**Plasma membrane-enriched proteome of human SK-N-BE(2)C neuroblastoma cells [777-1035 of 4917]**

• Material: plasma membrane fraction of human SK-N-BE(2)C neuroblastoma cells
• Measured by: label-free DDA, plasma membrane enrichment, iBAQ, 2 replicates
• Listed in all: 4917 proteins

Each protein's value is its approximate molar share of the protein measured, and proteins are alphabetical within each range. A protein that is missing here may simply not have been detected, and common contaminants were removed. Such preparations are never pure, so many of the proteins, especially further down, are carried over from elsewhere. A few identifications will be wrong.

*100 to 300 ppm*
• ABCA3, Phospholipid-transporting ATPase ABCA3 [known location: endosome and multivesicular body membrane]
• ABCC5, ATP-binding cassette sub-family C member 5 [known location: basolateral cell membrane and Golgi]
• ACAT2, Acetyl-CoA acetyltransferase, cytosolic [known location: cytoplasm and cytosol]
• ACP2, Lysosomal acid phosphatase [known location: lysosome]
• ACTR1A, Alpha-centractin [known location: cytoplasm and cytoskeleton]
• ACTR2, Actin-related protein 2 [known location: cytoplasm and cytoskeleton]
• ACTR3, Actin-related protein 3 [known location: cytoplasm and cytoskeleton]
• AGTRAP, Type-1 angiotensin II receptor-associated protein [known location: endoplasmic reticulum and Golgi]
• AHSA1, Activator of 90 kDa heat shock protein ATPase homolog 1 [known location: cytoplasm and cytosol]
• AIMP1, Aminoacyl tRNA synthase complex-interacting multifunctional protein 1 [known location: nucleus and cytoplasm]
• AK2, Adenylate kinase 2, mitochondrial [known location: mitochondrion]
• ANKRD46, Ankyrin repeat domain-containing protein 46 [known location: membrane]
• ANXA5, Annexin A5
• APP, Amyloid-beta precursor protein [known location: cell membrane and membrane]
• ARF5, ADP-ribosylation factor 5 [known location: Golgi and cytoplasm]
• ARPC2, Actin-related protein 2/3 complex subunit 2 [known location: cytoplasm and cytoskeleton]
• ARPC4, Actin-related protein 2/3 complex subunit 4 [known location: cytoplasm and cytoskeleton]
• ASPH, Aspartyl/asparaginyl beta-hydroxylase [known location: endoplasmic reticulum and sarcoplasmic reticulum membrane]
• ATAD1, Outer mitochondrial transmembrane helix translocase [known location: mitochondrion and peroxisome]
• ATAD3B, ATPase family AAA domain-containing protein 3B [known location: mitochondrion]
• ATG9A, Autophagy-related protein 9A [known location: preautophagosomal structure membrane and cytoplasmic vesicle]
• ATIC, Bifunctional purine biosynthesis protein ATIC [known location: cytoplasm and cytosol]
• ATP11C, Phospholipid-transporting ATPase IG [known location: cell membrane and endoplasmic reticulum]
• ATP13A1, Endoplasmic reticulum transmembrane helix translocase [known location: endoplasmic reticulum]
• ATP8A1, Phospholipid-transporting ATPase IA [known location: cytoplasmic vesicle and secretory vesicle]
• AUP1, Lipid droplet-regulating VLDL assembly factor AUP1 [known location: endoplasmic reticulum and lipid droplet]
• B3GAT3, Galactosylgalactosylxylosylprotein 3-beta-glucuronosyltransferase 3 [known location: Golgi]
• BAG2, BAG family molecular chaperone regulator 2
• BID, BH3-interacting domain death agonist [known location: cytoplasm and mitochondrion]
• BOLA2, BolA-like protein 2 [known location: cytoplasm and nucleus]
• BRI3, Membrane protein BRI3 [known location: lysosome and cytoplasm]
• CACNA2D2, Voltage-dependent calcium channel subunit alpha-2/delta-2 [known location: membrane]
• CAMKV, CaM kinase-like vesicle-associated protein [known location: cell membrane and cytoplasmic vesicle membrane]
• CAP1, Adenylyl cyclase-associated protein 1 [known location: cell membrane]
• CAPN5, Calpain-5
• CD151, CD151 antigen [known location: cell membrane]
• CD58, Lymphocyte function-associated antigen 3 [known location: cell membrane]
• CDC42SE2, CDC42 small effector protein 2 [known location: cytoplasm and cytoskeleton]
• CDK1, Cyclin-dependent kinase 1 [known location: nucleus and cytoplasm]
• CDS2, Phosphatidate cytidylyltransferase 2 [known location: endoplasmic reticulum]
• CHMP6, Charged multivesicular body protein 6 [known location: endomembrane system and endosome membrane]
• CLDND1, Claudin domain-containing protein 1 [known location: cell junction and tight junction]
• CLIC4, Chloride intracellular channel protein 4 [known location: cytoplasm and cytoskeleton]
• CLU, Clusterin [known location: secreted and cytoplasm]
• CNIH1, Protein cornichon homolog 1 [known location: endoplasmic reticulum and Golgi]
• CNN3, Calponin-3
• CNP, 2',3'-cyclic-nucleotide 3'-phosphodiesterase [known location: membrane and melanosome]
• COLEC11, Collectin-11 [known location: secreted]
• COLGALT1, Procollagen galactosyltransferase 1 [known location: endoplasmic reticulum]
• COX15, Heme A synthase COX15 [known location: mitochondrion]
• COX7A2L, Cytochrome c oxidase subunit 7A2-like, mitochondrial [known location: mitochondrion]
• CSNK1G3, Casein kinase I isoform gamma-3 [known location: cytoplasm]
• CSNK2B, Casein kinase II subunit beta [known location: nucleus]
• CUTA, Protein CutA
• CYRIB, CYFIP-related Rac1 interactor B [known location: membrane and mitochondrion]
• DDRGK1, DDRGK domain-containing protein 1 [known location: endoplasmic reticulum]
• DDX21, Nucleolar RNA helicase 2 [known location: nucleus and nucleolus]
• DDX3X, ATP-dependent RNA helicase DDX3X [known location: cell membrane and nucleus]
• DHRS7, Dehydrogenase/reductase SDR family member 7 [known location: endoplasmic reticulum]
• DHX9, ATP-dependent RNA helicase A [known location: nucleus and nucleoplasm]
• DLG1, Disks large homolog 1 [known location: cell membrane and basolateral cell membrane]
• DNAJB11, DnaJ homolog subfamily B member 11 [known location: endoplasmic reticulum]
• DNM1L, Dynamin-1-like protein [known location: cytoplasm and cytosol]
• DPM3, Dolichol-phosphate mannosyltransferase subunit 3 [known location: endoplasmic reticulum]
• DPY30, Protein dpy-30 homolog [known location: nucleus and Golgi]
• DRAM2, DNA damage-regulated autophagy modulator protein 2 [known location: lysosome and photoreceptor inner segment]
• EEF1D, Elongation factor 1-delta [known location: nucleus]
• EEF1E1, Eukaryotic translation elongation factor 1 epsilon-1 [known location: cytoplasm and cytosol]
• EEF1G, Elongation factor 1-gamma
• EFNB1, Ephrin-B1 [known location: cell membrane and membrane raft]
• EIF1, Eukaryotic translation initiation factor 1 [known location: cytoplasm]
• EIF3F, Eukaryotic translation initiation factor 3 subunit F [known location: cytoplasm]
• EIF4A3, Eukaryotic initiation factor 4A-III [known location: nucleus and cytoplasm]
• EIF6, Eukaryotic translation initiation factor 6 [known location: cytoplasm and nucleus]
• ELOC, Elongin-C [known location: nucleus]
• ELOVL5, Very long chain fatty acid elongase 5 [known location: endoplasmic reticulum and cell projection]
• EMC2, ER membrane protein complex subunit 2 [known location: endoplasmic reticulum]
• EMC3, ER membrane protein complex subunit 3 [known location: endoplasmic reticulum]
• ENO2, Gamma-enolase [known location: cytoplasm and cell membrane]
• EPRS1, Bifunctional glutamate/proline--tRNA ligase [known location: cytoplasm and cytosol]
• ERGIC2, Endoplasmic reticulum-Golgi intermediate compartment protein 2 [known location: endoplasmic reticulum and Golgi]
• EZR, Ezrin [known location: apical cell membrane and cell projection]
• FAM3C, Protein FAM3C [known location: secreted and cytoplasmic vesicle]
• FBL, rRNA 2'-O-methyltransferase fibrillarin [known location: nucleus and nucleolus]
• FERMT2, Fermitin family homolog 2 [known location: cytoplasm and cell cortex]
• FKBP3, Peptidyl-prolyl cis-trans isomerase FKBP3 [known location: nucleus]
• FUS, RNA-binding protein FUS [known location: nucleus]
• FYN, Tyrosine-protein kinase Fyn [known location: cytoplasm and nucleus]
• GAA, Lysosomal alpha-glucosidase [known location: lysosome]
• GABARAP/GABARAPL1, Gamma-aminobutyric acid receptor-associated protein [known location: cytoplasmic vesicle and autophagosome membrane]
• GAL, Galanin peptides [known location: secreted]
• GAR1, H/ACA ribonucleoprotein complex subunit 1 [known location: nucleus and nucleolus]
• GGH, Gamma-glutamyl hydrolase [known location: secreted and extracellular space]
• GLB1, Beta-galactosidase [known location: lysosome and cytoplasm]
• GLMP, Glycosylated lysosomal membrane protein [known location: lysosome]
• GLO1, Lactoylglutathione lyase
• GOLIM4, Golgi integral membrane protein 4 [known location: Golgi and endosome membrane]
• GOLT1B, Vesicle transport protein GOT1B [known location: Golgi]
• GPC1, Glypican-1 [known location: cell membrane and endosome]
• GPM6B, Neuronal membrane glycoprotein M6-b [known location: cell membrane]
• GPR89B/GPR89A, Golgi pH regulator B [known location: Golgi]
• GTF2I, General transcription factor II-I [known location: cytoplasm and nucleus]
• HM13, Signal peptide peptidase [known location: endoplasmic reticulum and membrane]
• HMGB2, High mobility group protein B2 [known location: nucleus and chromosome]
• HNRNPA3, Heterogeneous nuclear ribonucleoprotein A3 [known location: nucleus]
• HNRNPH1, Heterogeneous nuclear ribonucleoprotein H [known location: nucleus and nucleoplasm]
• HNRNPM, Heterogeneous nuclear ribonucleoprotein M [known location: nucleus and nucleolus]
• HNRNPR, Heterogeneous nuclear ribonucleoprotein R [known location: nucleus and microsome]
• HPRT1, Hypoxanthine-guanine phosphoribosyltransferase [known location: cytoplasm]
• HSBP1, Heat shock factor-binding protein 1 [known location: nucleus]
• IARS1, Isoleucine--tRNA ligase, cytoplasmic [known location: cytoplasm and cytosol]
• IGF2BP2, Insulin-like growth factor 2 mRNA-binding protein 2 [known location: nucleus and cytoplasm]
• IL13RA2, Interleukin-13 receptor subunit alpha-2 [known location: cell membrane]
• ILF3, Interleukin enhancer-binding factor 3 [known location: nucleus and nucleolus]
• IPO5, Importin-5 [known location: cytoplasm and nucleus]
• IPO9, Importin-9 [known location: cytoplasm and nucleus]
• ISOC1, Isochorismatase domain-containing protein 1
• ITGB5, Integrin beta-5 [known location: cell membrane]
• ITPA, Inosine triphosphate pyrophosphatase [known location: cytoplasm]
• JPT1, Jupiter microtubule associated homolog 1 [known location: nucleus and cytoplasm]
• LAMP5, Lysosome-associated membrane glycoprotein 5 [known location: cell membrane and cytoplasmic vesicle]
• LAPTM4B, Lysosomal-associated transmembrane protein 4B [known location: endomembrane system and late endosome membrane]
• LIN7C, Protein lin-7 homolog C [known location: cell membrane and basolateral cell membrane]
• LIPA, Lysosomal acid lipase/cholesteryl ester hydrolase [known location: lysosome]
• LMBRD1, Lysosomal cobalamin transport escort protein LMBD1 [known location: endoplasmic reticulum and lysosome]
• LNPEP, Leucyl-cystinyl aminopeptidase [known location: cell membrane and secreted]
• LPCAT2, Lysophosphatidylcholine acyltransferase 2 [known location: endoplasmic reticulum and Golgi]
• LRRC57, Leucine-rich repeat-containing protein 57 [known location: membrane]
• LRRC8A, Volume-regulated anion channel subunit LRRC8A [known location: cell membrane and lysosome]
• LRRC8C, Volume-regulated anion channel subunit LRRC8C [known location: cell membrane and endoplasmic reticulum]
• MAP1B, Microtubule-associated protein 1B [known location: cytoplasm and cytoskeleton]
• MARS1, Methionine--tRNA ligase, cytoplasmic [known location: cytoplasm and cytosol]
• MATR3, Matrin-3 [known location: nucleus]
• MFSD5, Molybdate-anion transporter [known location: cell membrane]
• MICOS10, MICOS complex subunit MIC10 [known location: mitochondrion]
• MLEC, Malectin [known location: endoplasmic reticulum]
• MOGS, Mannosyl-oligosaccharide glucosidase [known location: endoplasmic reticulum]
• MREG, Melanoregulin [known location: apical cell membrane and melanosome membrane]
• MRPL4, Large ribosomal subunit protein uL4m [known location: mitochondrion]
• MSMO1, Methylsterol monooxygenase 1 [known location: endoplasmic reticulum]
• MSN, Moesin [known location: cell membrane and cytoplasm]
• MTFP1, Mitochondrial fission process protein 1 [known location: mitochondrion]
• MTHFD1, C-1-tetrahydrofolate synthase, cytoplasmic [known location: cytoplasm]
• MTPN, Myotrophin [known location: cytoplasm and nucleus]
• MTX1, Metaxin-1 [known location: membrane and mitochondrion]
• MYO1C, Unconventional myosin-Ic [known location: cytoplasm and nucleus]
• NDUFAB1, Acyl carrier protein, mitochondrial [known location: mitochondrion]
• NDUFAF4, NADH dehydrogenase [ubiquinone] 1 alpha subcomplex assembly factor 4 [known location: mitochondrion and membrane]
• NDUFB3, NADH dehydrogenase [ubiquinone] 1 beta subcomplex subunit 3 [known location: mitochondrion]
• NDUFB5, NADH dehydrogenase [ubiquinone] 1 beta subcomplex subunit 5, mitochondrial [known location: mitochondrion]
• NRAS, GTPase NRas [known location: cell membrane and Golgi]
• OSBPL8, Oxysterol-binding protein-related protein 8 [known location: endoplasmic reticulum and nucleus]
• OXA1L, Mitochondrial inner membrane protein OXA1L [known location: mitochondrion]
• PALS2, Protein PALS2 [known location: membrane]
• PARK7, Parkinson disease protein 7 [known location: cell membrane and cytoplasm]
• PCOLCE, Procollagen C-endopeptidase enhancer 1 [known location: secreted]
• PDCD6, Programmed cell death protein 6 [known location: endoplasmic reticulum and cytoplasmic vesicle]
• PDE2A, cGMP-dependent 3',5'-cyclic phosphodiesterase [known location: cell membrane and mitochondrion]
• PFDN5, Prefoldin subunit 5 [known location: nucleus and cytoplasm]
• PGD, 6-phosphogluconate dehydrogenase, decarboxylating [known location: cytoplasm]
• PICALM, Phosphatidylinositol-binding clathrin assembly protein [known location: cell membrane and membrane]
• PIGT, GPI-anchor transamidase component PIGT [known location: endoplasmic reticulum]
• PLBD2, Putative phospholipase B-like 2 [known location: lysosome]
• PNP, Purine nucleoside phosphorylase [known location: cytoplasm]
• POR, NADPH--cytochrome P450 reductase [known location: endoplasmic reticulum]
• PPP1CC, Serine/threonine-protein phosphatase PP1-gamma catalytic subunit [known location: cytoplasm and nucleus]
• PRDX3, Thioredoxin-dependent peroxide reductase, mitochondrial [known location: mitochondrion and cytoplasm]
• PRKCA, Protein kinase C alpha type [known location: cytoplasm and cell membrane]
• PRKDC, DNA-dependent protein kinase catalytic subunit [known location: nucleus and nucleolus]
• PSAT1, Phosphoserine aminotransferase
• PSMA4, Proteasome subunit alpha type-4 [known location: cytoplasm and nucleus]
• PSMA5, Proteasome subunit alpha type-5 [known location: cytoplasm and nucleus]
• PSMA7, Proteasome subunit alpha type-7 [known location: cytoplasm and nucleus]
• PTDSS1, Phosphatidylserine synthase 1 [known location: endoplasmic reticulum]
• RAB11B, Ras-related protein Rab-11B [known location: recycling endosome membrane and cytoplasmic vesicle]
• RAB22A, Ras-related protein Rab-22A [known location: endosome membrane and cell membrane]
• RAB39A, Ras-related protein Rab-39A [known location: cell membrane and cytoplasmic vesicle]
• RAB3D, Ras-related protein Rab-3D [known location: cell membrane]
• RAB4A, Ras-related protein Rab-4A [known location: membrane and cytoplasm]
• RABAC1, Prenylated Rab acceptor protein 1 [known location: cell membrane and cytoplasm]
• RARS1, Arginine--tRNA ligase, cytoplasmic [known location: cytoplasm and cytosol]
• RBM3, RNA-binding protein 3 [known location: nucleus and cytoplasm]
• RBMX, RNA-binding motif protein, X chromosome [known location: nucleus]
• RCN2, Reticulocalbin-2 [known location: endoplasmic reticulum]
• RDH14, Retinol dehydrogenase 14
• RDX, Radixin [known location: cell membrane and cytoplasm]
• REEP6, Receptor expression-enhancing protein 6 [known location: endoplasmic reticulum and cytoplasmic vesicle]
• RFTN1, Raftlin [known location: cell membrane and cytoplasm]
• RHEB, GTP-binding protein Rheb [known location: endomembrane system and lysosome]
• RMDN3, Regulator of microtubule dynamics protein 3 [known location: mitochondrion and cytoplasm]
• RP2, Protein XRP2 [known location: cell membrane and cell projection]
• RPS15, Small ribosomal subunit protein uS19 [known location: cytoplasm]
• RPS23, Small ribosomal subunit protein uS12 [known location: cytoplasm and cytosol]
• RPS26/RPS26P11, Small ribosomal subunit protein eS26 [known location: cytoplasm and cytosol]
• SACM1L, Phosphatidylinositol-3-phosphatase SAC1 [known location: endoplasmic reticulum and Golgi]
• SCAMP5, Secretory carrier-associated membrane protein 5 [known location: cell membrane and Golgi]
• SCG3, Secretogranin-3 [known location: cytoplasmic vesicle and secretory vesicle]
• SEC61A1, Protein transport protein Sec61 subunit alpha isoform 1 [known location: endoplasmic reticulum]
• SELENOI, Ethanolaminephosphotransferase 1 [known location: endoplasmic reticulum]
• SERBP1, SERPINE1 mRNA-binding protein 1 [known location: cytoplasm and nucleus]
• SERINC1, Serine incorporator 1 [known location: endoplasmic reticulum]
• SERPINH1, Serpin H1 [known location: endoplasmic reticulum]
• SLC12A2, Solute carrier family 12 member 2 [known location: basolateral cell membrane]
• SLC12A9, Solute carrier family 12 member 9 [known location: cell membrane and lysosome]
• SLC25A1, Tricarboxylate transport protein, mitochondrial [known location: mitochondrion]
• SLC25A10, Mitochondrial dicarboxylate carrier [known location: mitochondrion]
• SLC6A2, Sodium-dependent noradrenaline transporter [known location: cell membrane and cell projection]
• SLC7A1, High affinity cationic amino acid transporter 1 [known location: cell membrane]
• SLC7A2, Cationic amino acid transporter 2 [known location: cell membrane]
• SMIM20, Small integral membrane protein 20 [known location: mitochondrion and secreted]
• SNRPD1, Small nuclear ribonucleoprotein Sm D1 [known location: cytoplasm and cytosol]
• SNRPE, Small nuclear ribonucleoprotein E [known location: cytoplasm and cytosol]
• SNU13, NHP2-like protein 1 [known location: nucleus and nucleolus]
• SNX3, Sorting nexin-3 [known location: early endosome and cytoplasmic vesicle]
• SQLE, Squalene monooxygenase [known location: microsome membrane and endoplasmic reticulum]
• STARD3NL, STARD3 N-terminal-like protein [known location: late endosome membrane]
• STEAP3, Metalloreductase STEAP3 [known location: endosome membrane]
• STOM, Stomatin [known location: cell membrane and cytoplasm]
• STT3B, Dolichyl-diphosphooligosaccharide--protein glycosyltransferase subunit STT3B [known location: endoplasmic reticulum]
• STX16, Syntaxin-16 [known location: Golgi and cytoplasm]
• STX7, Syntaxin-7 [known location: early endosome membrane]
• SV2A, Synaptic vesicle glycoprotein 2A [known location: presynapse and cytoplasmic vesicle]
• SYNCRIP, Heterogeneous nuclear ribonucleoprotein Q [known location: cytoplasm and microsome]
• SYNJ2BP, Synaptojanin-2-binding protein [known location: mitochondrion]
• SYT11, Synaptotagmin-11 [known location: cytoplasmic vesicle membrane and perikaryon]
• TBCA, Tubulin-specific chaperone A [known location: cytoplasm and cytoskeleton]
• TIMM23/TIMM23B, Mitochondrial import inner membrane translocase subunit Tim23 [known location: mitochondrion]
• TKT, Transketolase
• TMED1, Transmembrane emp24 domain-containing protein 1 [known location: cell membrane and endoplasmic reticulum]
• TMEM119, Transmembrane protein 119 [known location: cell membrane and cytoplasm]
• TMEM128, Transmembrane protein 128 [known location: membrane]
• TMEM14C, Transmembrane protein 14C [known location: mitochondrion]
• TMEM165, Putative divalent cation/proton antiporter TMEM165 [known location: Golgi]
• TMEM214, Transmembrane protein 214 [known location: endoplasmic reticulum]
• TMEM59, Transmembrane protein 59 [known location: late endosome membrane and lysosome]
• TMEM87A, Transmembrane protein 87A [known location: cell membrane and Golgi]
• TMEM9, Proton-transporting V-type ATPase complex assembly regulator TMEM9 [known location: lysosome and late endosome membrane]
• TMOD1, Tropomodulin-1 [known location: cytoplasm and cytoskeleton]
• TMX4, Thioredoxin-related transmembrane protein 4 [known location: nucleus and endoplasmic reticulum]
• TP53I11, Tumor protein p53-inducible protein 11 [known location: membrane]
• TPD52, Tumor protein D52
• TPD52L2, Tumor protein D54
• TPT1, Translationally-controlled tumor protein [known location: cytoplasm]
• TSPO, Translocator protein [known location: mitochondrion]
• TXNDC12, Thioredoxin domain-containing protein 12 [known location: endoplasmic reticulum]
• UBA1, Ubiquitin-like modifier-activating enzyme 1 [known location: cytoplasm and mitochondrion]
• UFM1, Ubiquitin-fold modifier 1 [known location: nucleus and cytoplasm]
• UNC5C, Netrin receptor UNC5C [known location: cell membrane and cell surface]
• VAMP7, Vesicle-associated membrane protein 7 [known location: cytoplasmic vesicle and secretory vesicle membrane]
• VIM, Vimentin [known location: cytoplasm and cytoskeleton]
• VMP1, Vacuole membrane protein 1 [known location: endoplasmic reticulum and cell membrane]
• VPS29, Vacuolar protein sorting-associated protein 29 [known location: cytoplasm and membrane]
• VTI1B, Vesicle transport through interaction with t-SNAREs homolog 1B [known location: early endosome membrane and late endosome membrane]
• YBX1, Y-box-binding protein 1 [known location: cytoplasm and nucleus]
• YIPF3, Protein YIPF3 [known location: cell membrane and cytoplasm]
• YIPF4, Protein YIPF4 [known location: Golgi]
• YKT6, Synaptobrevin homolog YKT6 [known location: cytoplasm and cytosol]
• YME1L1, ATP-dependent zinc metalloprotease YME1L1 [known location: mitochondrion]
• YWHAH, 14-3-3 protein eta